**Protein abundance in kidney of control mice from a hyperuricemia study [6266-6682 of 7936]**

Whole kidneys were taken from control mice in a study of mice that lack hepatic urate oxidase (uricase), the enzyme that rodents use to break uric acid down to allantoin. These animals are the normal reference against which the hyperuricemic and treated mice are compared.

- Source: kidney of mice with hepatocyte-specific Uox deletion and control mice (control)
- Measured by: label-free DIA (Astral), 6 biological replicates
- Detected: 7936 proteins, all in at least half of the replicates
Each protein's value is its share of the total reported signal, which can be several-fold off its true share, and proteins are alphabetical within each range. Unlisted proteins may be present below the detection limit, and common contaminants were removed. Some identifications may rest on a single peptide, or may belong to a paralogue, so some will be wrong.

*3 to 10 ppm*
- 1810009A15Rik, LBH domain-containing 1
- 1810030O07Rik, Uncharacterized protein
- 3110082I17Rik, RIKEN cDNA 3110082I17 gene
- A430005L14Rik, RIKEN cDNA A430005L14 gene
- Abcb11, Bile salt export pump
- Abitram, Protein Abitram
- Acsbg1, Long-chain-fatty-acid--CoA ligase ACSBG1
- Adcy9, Adenylate cyclase type 9
- Ag2, Uncharacterized protein C11orf96 homolog
- Agpat4, 1-acyl-sn-glycerol-3-phosphate acyltransferase delta
- Alas1, 5-aminolevulinate synthase, non-specific, mitochondrial
- Amdhd1, Probable imidazolonepropionase
- Anapc4, Anaphase-promoting complex subunit 4
- Anapc5, Anaphase-promoting complex subunit 5
- Ankle2, Ankyrin repeat and LEM domain-containing protein 2
- Ankrd49, Ankyrin repeat domain-containing protein 49
- Ap5b1, AP-5 complex subunit beta-1
- Apoc2, Apolipoprotein C-II
- Apoc4, Apolipoprotein C-IV
- Arhgap32, Rho GTPase-activating protein 32
- Arhgap6, Rho GTPase-activating protein 6
- Arsa, Arylsulfatase A
- Asb13, Ankyrin repeat and SOCS box protein 13
- Atm, Serine-protein kinase ATM
- Atp13a3, Polyamine-transporting ATPase 13A3
- Atp1b2, Sodium/potassium-transporting ATPase subunit beta-2
- Atp23, Mitochondrial inner membrane protease ATP23 homolog
- Atp6v0a2, V-type proton ATPase 116 kDa subunit a 2
- Atp8a1, Phospholipid-transporting ATPase IA
- Atpsckmt, ATP synthase subunit C lysine N-methyltransferase
- Bad, Bcl2-associated agonist of cell death
- Bcar3, Breast cancer anti-estrogen resistance protein 3 homolog
- Bfar, Bifunctional apoptosis regulator
- Bltp2, Bridge-like lipid transfer protein family member 2
- Bnip2, BCL2/adenovirus E1B 19 kDa protein-interacting protein 2
- Bop1, Ribosome biogenesis protein BOP1
- Borcs5, BLOC-1-related complex subunit 5
- Btaf1, TBP-associated factor 170
- Bysl, Bystin
- C1galt1, Glycoprotein-N-acetylgalactosamine 3-beta-galactosyltransferase 1
- C1qb, Complement C1q subcomponent subunit B
- Camp, Cathelicidin antimicrobial peptide
- Casp9, Caspase-9
- Castor2, Cytosolic arginine sensor for mTORC1 subunit 2
- Cbr2, Carbonyl reductase [NADPH] 2
- Cckar, Cholecystokinin receptor type A
- Ccm2, Cerebral cavernous malformations protein 2 homolog
- Ccnk, Cyclin-K
- Cd48, CD48 antigen
- Cdc34, Ubiquitin-conjugating enzyme E2 R1
- Cdk9, Cyclin-dependent kinase 9
- Cdkn2aipnl, CDKN2AIP N-terminal-like protein
- Ceacam2, Cell adhesion molecule CEACAM2
- Celsr2, Cadherin EGF LAG seven-pass G-type receptor 2
- Cep128, Centrosomal protein of 128 kDa
- Cep290, Centrosomal protein of 290 kDa
- Cep68, Centrosomal protein of 68 kDa
- Ces1, Liver carboxylesterase 1
- Ces1b, Carboxylic ester hydrolase
- Cfap36, Cilia- and flagella-associated protein 36
- Chd2, Chromodomain-helicase-DNA-binding protein 2
- Chmp2b, Charged multivesicular body protein 2b
- Cib1, Calcium and integrin-binding protein 1
- Ciz1, CDKN1A interacting zinc finger protein 1
- Clcnka, Chloride channel protein ClC-Ka
- Clic6, Chloride intracellular channel protein 6
- Cnnm4, Metal transporter CNNM4
- Col4a6, Collagen, type IV, alpha 6
- Cpeb4, Cytoplasmic polyadenylation element-binding protein 4
- Crb2, Protein crumbs homolog 2
- Crls1, Cardiolipin synthase (CMP-forming)
- Csf1r, Macrophage colony-stimulating factor 1 receptor
- Ctnnal1, Alpha-catulin
- Cx3cl1, Fractalkine
- Cyb5d2, Neuferricin
- Cyld, Ubiquitin carboxyl-terminal hydrolase CYLD
- Cyp4a12a, Cytochrome P450 4A12A
- Cyria, CYFIP-related Rac1 interactor A
- Daam2, Disheveled-associated activator of morphogenesis 2
- Daglb, Diacylglycerol lipase-beta
- Dcaf1, DDB1- and CUL4-associated factor 1
- Dcun1d2, DCN1-like protein 2
- Dcun1d3, DCN1-like protein 3
- Ddn, Dendrin
- Ddx20, Probable ATP-dependent RNA helicase DDX20
- Ddx24, ATP-dependent RNA helicase DDX24
- Dgat1, Diacylglycerol O-acyltransferase 1
- Dgkz, Diacylglycerol kinase zeta
- Dicer1, Endoribonuclease Dicer
- Dipk1a, Divergent protein kinase domain 1A
- Dnaaf5, Dynein axonemal assembly factor 5
- Dnajc15, DnaJ homolog subfamily C member 15
- Dock11, Dedicator of cytokinesis protein 11
- Dock4, Dedicator of cytokinesis protein 4
- Dph2, 2-(3-amino-3-carboxypropyl)histidine synthase subunit 2
- Dph5, Diphthine methyl ester synthase
- Dstyk, Dual serine/threonine and tyrosine protein kinase
- Dusp9, Dual specificity protein phosphatase
- Ecd, Protein ecdysoneless homolog
- Egflam, Pikachurin
- Egln1, Egl nine homolog 1
- Ehbp1l1, EH domain-binding protein 1-like protein 1
- Eif2d, Eukaryotic translation initiation factor 2D
- Eif2s3y, Eukaryotic translation initiation factor 2 subunit 3, Y-linked
- Eif4e3, Eukaryotic translation initiation factor 4E type 3
- Elof1, Transcription elongation factor 1 homolog
- Elp5, Elongator complex protein 5
- env, Envelope polyprotein
- Eogt, EGF domain-specific O-linked N-acetylglucosamine transferase
- Ep300, Histone acetyltransferase p300
- Epn2, Epsin-2
- Esrra, Steroid hormone receptor ERR1
- Esrrg, Estrogen-related receptor gamma
- Fam83h, Protein FAM83H
- Fbln7, Fibulin-7
- Fbxo30, F-box only protein 30
- Fdft1, Squalene synthase
- Fez2, Fasciculation and elongation protein zeta-2
- Fig4, Polyphosphoinositide phosphatase
- Filip1l, Filamin A-interacting protein 1-like
- Galnt7, N-acetylgalactosaminyltransferase 7
- Gas6, Growth arrest-specific protein 6
- Gas7, Growth arrest-specific protein 7
- Gcc1, GRIP and coiled-coil domain-containing protein 1
- Gemin4, Gem-associated protein 4
- Gemin5, Gem-associated protein 5
- Gga3, ADP-ribosylation factor-binding protein GGA3
- Ghr, Growth hormone receptor
- Gigyf1, GRB10-interacting GYF protein 1
- Glipr2, Golgi-associated plant pathogenesis-related protein 1
- Glt8d1, Glycosyltransferase 8 domain-containing protein 1
- Gm20730, Predicted gene, 20730
- Gna12, Guanine nucleotide-binding protein subunit alpha-12
- Gnl2, Nucleolar GTP-binding protein 2
- Golim4, Golgi integral membrane protein 4
- Gpc3, Glypican-3
- Gpc6, Glypican-6
- Gpr180, Integral membrane protein GPR180
- Gtf2a2, Transcription initiation factor IIA subunit 2
- Gtf2h1, General transcription factor IIH subunit 1
- Gtf2h3, General transcription factor IIH subunit 3
- Gulp1, PTB domain-containing engulfment adapter protein 1
- H2-Eb1, H-2 class II histocompatibility antigen, E-B beta chain
- H2-Q7, H-2 class I histocompatibility antigen, Q7 alpha chain
- Hbb-bh0, Hemoglobin subunit beta-H0
- Hdac10, Polyamine deacetylase HDAC10
- Heatr1, HEAT repeat-containing protein 1
- Heatr5a, HEAT repeat-containing protein 5A
- Heatr6, HEAT repeat-containing protein 6
- Helb, DNA helicase B
- Hfe, Hereditary hemochromatosis protein homolog
- Hltf, Helicase-like transcription factor
- Hmbox1, Homeobox-containing protein 1
- Homer1, Homer protein homolog 1
- Hpf1, Histone PARylation factor 1
- Hspb8, Heat shock protein beta-8
- Htra1, Serine protease HTRA1
- Ift81, Intraflagellar transport protein 81 homolog
- Igfbp3, Insulin-like growth factor-binding protein 3
- Igfbp5, Insulin-like growth factor-binding protein 5
- Igfbp6, Insulin-like growth factor-binding protein 6
- Ighv1-52, Immunoglobulin heavy variable 1-52
- Ighv7-1, Immunoglobulin heavy variable 7-1
- Igkv3-3, Immunoglobulin kappa variable 3-3
- Igkv4-62, Immunoglobulin kappa variable 4-62
- Igkv8-19, Immunoglobulin kappa variable 8-19
- Igkv8-24, Immunoglobulin kappa chain variable 8-24
- Ina, Alpha-internexin
- Ints10, Integrator complex subunit 10
- Ints14, Integrator complex subunit 14
- Ints8, Integrator complex subunit 8
- Ints9, Integrator complex subunit 9
- Irak4, Interleukin-1 receptor-associated kinase 4
- Irf9, Interferon regulatory factor 9
- Itga2b, Integrin alpha-IIb
- Itgax, Integrin alpha-X
- Itgb3, Integrin beta-3
- K7T9R0, IgA heavy chain variable region
- Kat7, Histone acetyltransferase KAT7
- Kcnab2, Voltage-gated potassium channel subunit beta-2
- Kctd10, BTB/POZ domain-containing adapter for CUL3-mediated RhoA degradation protein 3
- Kdf1, Keratinocyte differentiation factor 1
- Keap1, Kelch-like ECH-associated protein 1
- Khdc4, KH homology domain-containing protein 4
- Kiaa0319l, Dyslexia-associated protein KIAA0319-like protein
- Klhl9, Kelch-like protein 9
- Litaf, Lipopolysaccharide-induced tumor necrosis factor-alpha factor homolog
- Lmbrd1, Lysosomal cobalamin transport escort protein LMBD1
- Lpin1, Phosphatidate phosphatase LPIN1
- Lrrc58, Leucine-rich repeat-containing protein 58
- Lrrc8c, Volume-regulated anion channel subunit LRRC8C
- Lsm1, U6 snRNA-associated Sm-like protein LSm1
- Lztr1, Leucine-zipper-like transcriptional regulator 1
- Magi1, Membrane-associated guanylate kinase, WW and PDZ domain-containing protein 1
- Map1b, Microtubule-associated protein 1B
- Map3k20, Mitogen-activated protein kinase kinase kinase 20
- Mapda, N6-Methyl-AMP deaminase
- Mapkapk3, MAP kinase-activated protein kinase 3
- Mcc, Mutated in colorectal cancers
- Mcl1, Induced myeloid leukemia cell differentiation protein Mcl-1 homolog
- Mcm3, DNA replication licensing factor MCM3
- Mcm6, DNA replication licensing factor MCM6
- Mcm7, DNA replication licensing factor MCM7
- Mdn1, Midasin
- Med1, Mediator of RNA polymerase II transcription subunit 1
- Med12, Mediator of RNA polymerase II transcription subunit 12
- Med15, Mediator of RNA polymerase II transcription subunit 15
- Med27, Mediator of RNA polymerase II transcription subunit 27
- Med30, Mediator of RNA polymerase II transcription subunit 30
- Med8, Mediator of RNA polymerase II transcription subunit 8
- Mettl15, 12S rRNA N(4)-cytidine methyltransferase METTL15
- Mettl17, Ribosome assembly protein METTL17, mitochondrial
- Mib1, E3 ubiquitin-protein ligase MIB1
- Mindy3, Ubiquitin carboxyl-terminal hydrolase MINDY-3
- Mink1, Misshapen-like kinase 1
- Mnat1, CDK-activating kinase assembly factor MAT1
- Mocos, Molybdenum cofactor sulfurase
- Mrpl52, Large ribosomal subunit protein mL52
- Mterf4, Transcription termination factor 4, mitochondrial
- Mtss1, Protein MTSS 1
- Nbr1, Next to BRCA1 gene 1 protein
- Ndor1, NADPH-dependent diflavin oxidoreductase 1
- Ndufa4l2, NADH dehydrogenase [ubiquinone] 1 alpha subcomplex subunit 4-like 2
- Nek8, Serine/threonine-protein kinase Nek8
- Nfx1, Transcriptional repressor NF-X1
- Nip7, 60S ribosome subunit biogenesis protein NIP7 homolog
- Nmd3, 60S ribosomal export protein NMD3
- Nme4, Nucleoside diphosphate kinase, mitochondrial
- Nme6, Nucleoside diphosphate kinase 6
- Noc4l, Nucleolar complex protein 4 homolog
- Nol9, Polynucleotide 5'-hydroxyl-kinase NOL9
- Npc1, NPC intracellular cholesterol transporter 1
- Npr3, Atrial natriuretic peptide receptor 3
- Nr2f6, Nuclear receptor subfamily 2 group F member 6
- Nt5m, 5'(3')-deoxyribonucleotidase, mitochondrial
- Olfml3, Olfactomedin-like protein 3
- Oxr1, Oxidation resistance protein 1
- P01662, Ig kappa chain V-III region ABPC 22/PC 9245
- P2rx7, P2X purinoceptor 7
- Pam, Peptidyl-glycine alpha-amidating monooxygenase
- Pank1, Pantothenate kinase 1
- Papola, Poly(A) polymerase alpha
- Parg, Poly(ADP-ribose) glycohydrolase
- Pcbp3, Poly(rC)-binding protein 3
- Pcp4l1, Purkinje cell protein 4-like protein 1
- Pcsk1n, ProSAAS
- Pdcd2, Programmed cell death protein 2
- Pdk4, [Pyruvate dehydrogenase (acetyl-transferring)] kinase isozyme 4, mitochondrial
- Pdzd8, PDZ domain-containing protein 8
- Pex13, Peroxisomal membrane protein PEX13
- Phka2, Phosphorylase b kinase regulatory subunit alpha, liver isoform
- Pikfyve, 1-phosphatidylinositol 3-phosphate 5-kinase
- Pir, Pirin
- Pitpnm1, Membrane-associated phosphatidylinositol transfer protein 1
- Pja1, E3 ubiquitin-protein ligase Praja-1
- Plaur, Urokinase plasminogen activator surface receptor
- Pld1, Phospholipase D1
- Pld4, 5'-3' exonuclease PLD4
- Plekha1, Pleckstrin homology domain-containing family A member 1
- Plekha2, Pleckstrin homology domain-containing family A member 2
- Plscr4, Phospholipid scramblase 4
- Pnpla2, Patatin-like phospholipase domain-containing protein 2
- Pogz, Pogo transposable element with ZNF domain
- Polr1d, DNA-directed RNA polymerases I and III subunit RPAC2
- Polr3e, DNA-directed RNA polymerase III subunit RPC5
- Prkag2, 5'-AMP-activated protein kinase subunit gamma-2
- Prkg1, cGMP-dependent protein kinase 1
- Prnp, Major prion protein
- Pros1, Vitamin K-dependent protein S
- Prss3b, RIKEN cDNA 2210010C04 gene
- Ptdss1, Phosphatidylserine synthase 1
- Ptpn21, Tyrosine-protein phosphatase non-receptor type 21
- Ptrh1, Probable peptidyl-tRNA hydrolase
- Pus7l, Pseudouridylate synthase PUS7L
- Pvr, Tumor-associated glycoprotein E4
- Q3U6N9, UPF0488 protein C8orf33 homolog
- Q8BN57, Protein C3orf33 homolog
- Q8R092, Protein C1orf43 homolog
- Qtrt2, Queuine tRNA-ribosyltransferase accessory subunit 2
- Rab3a, Ras-related protein Rab-3A
- Rabl2, Rab-like protein 2A
- Raf1, RAF proto-oncogene serine/threonine-protein kinase
- Raph1, Ras association (RalGDS/AF-6) and pleckstrin homology domains 1
- Rarres2, Retinoic acid receptor responder protein 2
- Rbfa, Putative ribosome-binding factor A, mitochondrial
- Rbm42, RNA-binding protein 42
- Rbms2, RNA-binding motif, single-stranded-interacting protein 2
- Rc3h1, Roquin-1
- Rcor1, REST corepressor 1
- Reck, Reversion-inducing cysteine-rich protein with Kazal motifs
- Reep3, Receptor expression-enhancing protein 3
- Rex1bd, Required for excision 1-B domain-containing protein
- Rfc1, Replication factor C subunit 1
- Rilpl1, RILP-like protein 1
- Rnaseh2b, Ribonuclease H2 subunit B
- Rnf25, E3 ubiquitin-protein ligase RNF25
- Rngtt, mRNA-capping enzyme
- Ror1, Inactive tyrosine-protein kinase transmembrane receptor ROR1
- Rpap1, RNA polymerase II-associated protein 1
- Rps6ka5, Ribosomal protein S6 kinase alpha-5
- Rpusd3, Mitochondrial mRNA pseudouridine synthase Rpusd3
- Rpusd4, Pseudouridylate synthase RPUSD4, mitochondrial
- Rrp1b, Ribosomal RNA processing protein 1 homolog B
- Rsf1, Remodeling and spacing factor 1
- Rxra, Retinoic acid receptor RXR-alpha
- Saa1, Serum amyloid A-1 protein
- Saal1, Protein SAAL1
- Sash3, SAM and SH3 domain-containing protein 3
- Scai, Protein SCAI
- Scarf1, Scavenger receptor class F member 1
- Scyl3, Protein-associating with the carboxyl-terminal domain of ezrin
- Sec14l1, SEC14-like protein 1
- Selenow, Selenoprotein W
- Serpina7, Thyroxine-binding globulin
- Sgcd, Delta-sarcoglycan
- Sh3kbp1, SH3 domain-containing kinase-binding protein 1
- Sin3b, Paired amphipathic helix protein Sin3b
- Slain2, SLAIN motif-containing protein 2
- Slc14a1, Urea transporter 1
- Slc25a48, Solute carrier family 25 member 48
- Slc28a1, Sodium/nucleoside cotransporter 1
- Slc43a1, Large neutral amino acids transporter small subunit 3
- Slc51a, Organic solute transporter subunit alpha
- Slco4c1, Solute carrier organic anion transporter family member 4C1
- Smad1, Mothers against decapentaplegic homolog 1
- Smad3, Mothers against decapentaplegic homolog 3
- Smcr8, Guanine nucleotide exchange protein SMCR8
- Smg1, Serine/threonine-protein kinase SMG1
- Smg8, Nonsense-mediated mRNA decay factor SMG8
- Smurf2, E3 ubiquitin-protein ligase SMURF2
- Snx21, Sorting nexin-21
- Sostdc1, Sclerostin domain-containing protein 1
- Spin1, Spindlin-1
- Spint2, Kunitz-type protease inhibitor 2
- Src, Proto-oncogene tyrosine-protein kinase Src
- Srek1, Splicing regulatory glutamine/lysine-rich protein 1
- Stat2, Signal transducer and activator of transcription
- Stat2, Signal transducer and activator of transcription 2
- Stk11ip, Serine/threonine-protein kinase 11-interacting protein
- Stk26, Serine/threonine-protein kinase 26
- Ston1, Stonin-1
- Sult1b1, Sulfotransferase 1B1
- Sumo3, Small ubiquitin-related modifier 3
- Syne3, Nesprin-3
- Sypl2, Synaptophysin-like protein 2
- Szrd1, SUZ RNA-binding domain-containing
- Taok2, Serine/threonine-protein kinase TAO2
- Tbc1d2, TBC1 domain family member 2A
- Tbk1, Serine/threonine-protein kinase TBK1
- Tbl3, Transducin beta-like protein 3
- Tcaf2, TRPM8 channel-associated factor 2
- Tdrkh, Tudor and KH domain-containing protein
- Tep1, Telomerase protein component 1
- Terf2ip, Telomeric repeat-binding factor 2-interacting protein 1
- Tfcp2l1, Transcription factor CP2-like protein 1
- Tff1, Trefoil factor 1
- Tff3, Trefoil factor 3
- Tgfb3, Transforming growth factor beta-3 proprotein
- Tgfbr1, TGF-beta receptor type-1
- Tle1, Transducin-like enhancer protein 1
- Tm2d3, TM2 domain-containing protein 3
- Tmbim1, Protein lifeguard 3
- Tmed8, Protein TMED8
- Tmem115, Transmembrane protein 115
- Tmem168, Transmembrane protein 168
- Tmem176a, Transmembrane protein 176A
- Tmem222, Transmembrane protein 222
- Tmem41a, Transmembrane protein 41A
- Tmf1, TATA element modulatory factor
- Tom1l1, TOM1-like protein 1
- Tox4, TOX high mobility group box family member 4
- Tpd52l1, Tumor protein D53
- Tprg1l, Tumor protein p63-regulated gene 1-like protein
- Traf2, TNF receptor-associated factor 2
- Trf, Transferrin
- Trim21, E3 ubiquitin-protein ligase TRIM21
- Trim33, E3 ubiquitin-protein ligase TRIM33
- Trmt1l, tRNA (guanine(27)-N(2))-dimethyltransferase
- Trp53i11, Tumor protein p53-inducible protein 11
- Tspan5, Tetraspanin-5
- Tsr1, Pre-rRNA-processing protein TSR1 homolog
- Tssc4, U5 small nuclear ribonucleoprotein TSSC4
- Ttbk2, Tau-tubulin kinase 2
- Ttc39b, Tetratricopeptide repeat protein 39B
- Tti2, TELO2-interacting protein 2
- Ttl, Tubulin--tyrosine ligase
- Ttyh2, Protein tweety homolog 2
- Ubap1, Ubiquitin-associated protein 1
- Ube2d1, Ubiquitin-conjugating enzyme E2 D1
- Ubr2, E3 ubiquitin-protein ligase UBR2
- Ubtd1, Ubiquitin domain-containing protein 1
- Uhrf2, E3 ubiquitin-protein ligase UHRF2
- Upf3b, UPF3 regulator of nonsense transcripts homolog B (yeast)
- Use1, Vesicle transport protein USE1
- Usp3, Ubiquitin carboxyl-terminal hydrolase 3
- Usp40, Ubiquitin carboxyl-terminal hydrolase 40
- Utp18, U3 small nucleolar RNA-associated protein 18 homolog
- Utp3, Something about silencing protein 10
- Virma, Protein virilizer homolog
- Vma22, Vacuolar ATPase assembly protein VMA22
- Vmac, Vimentin-type intermediate filament-associated coiled-coil protein
- Wdpcp, WD repeat-containing and planar cell polarity effector protein fritz homolog
- Wdr33, pre-mRNA 3' end processing protein WDR33
- Wdr41, WD repeat-containing protein 41
- Wdr55, WD repeat-containing protein 55
- Wdr70, WD repeat-containing protein 70
- Wdr73, Integrator complex assembly factor WDR73
- Wfdc21, Protein Wfdc21
- Wrnip1, ATPase WRNIP1
- Xxylt1, Xyloside xylosyltransferase 1
- Yipf2, Protein YIPF2
- Zfand3, AN1-type zinc finger protein 3
- Zfp185, Zinc finger protein 185
- Zfyve26, Zinc finger FYVE domain-containing protein 26
- Zfyve27, Protrudin
- Zmym2, Zinc finger MYM-type protein 2
- Znf622, Cytoplasmic 60S subunit biogenesis factor ZNF622